Sus scrofa GGH (folate gamma-glutamyl hydrolase)

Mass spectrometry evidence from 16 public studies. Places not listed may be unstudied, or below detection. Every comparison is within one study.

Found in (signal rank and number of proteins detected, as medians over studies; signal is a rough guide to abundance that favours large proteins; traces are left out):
- sperm — rank 110 of 1700 (1 study)
- sperm — rank 200 of 1500 (2 studies, 140 to 260)
- kidney — rank 830 of 3300 (1 study)
- pancreas — rank 1200 of 6500 (2 studies, 670 to 1700)
- pancreatic ductal organoids — rank 1700 of 8300 (1 study)
- anterior pituitary cells — rank 1600 of 6400 (1 study)
- pituitary gland — rank 1800 of 6400 (1 study)
- oocytes — rank 1000 of 1700 (1 study)
- liver — rank 1900 of 5600 (1 study)
- cecum — rank 1600 of 3500 (1 study)
- granulosa cells — rank 1800 of 3700 (2 studies, 910 to 2600)
- lung — rank 2800 of 4600 (1 study)
- endometrium — rank 3300 of 5100 (1 study)